PF3D7_0905100, Nucleoporin NUP221, putative, Plasmodium falciparum [Q8I398]

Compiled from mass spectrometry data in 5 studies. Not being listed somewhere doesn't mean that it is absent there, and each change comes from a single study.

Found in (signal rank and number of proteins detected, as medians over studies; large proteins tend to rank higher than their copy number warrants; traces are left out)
- cultured cells	no. 1100 of 3800 (2 studies, 980 to 1200)
- cultured cells (Plasmodium falciparum with Homo sapiens)	no. 920 of 2500 (1 study)
- gametocytes	no. 1200 of 4300 (1 study)
- asexual blood stage (Plasmodium falciparum with Homo sapiens)	no. 3000 of 5900 (1 study)

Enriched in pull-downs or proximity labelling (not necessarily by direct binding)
- rapalog-induced miniTurbo recruitment to PfVAP vs no rapalog, in streptavidin pull-downs from Plasmodium falciparum 3D7 blood-stage parasites expressing 2xFKBP-PfVAP and FRB-miniTurbo: 4.3× (n=3)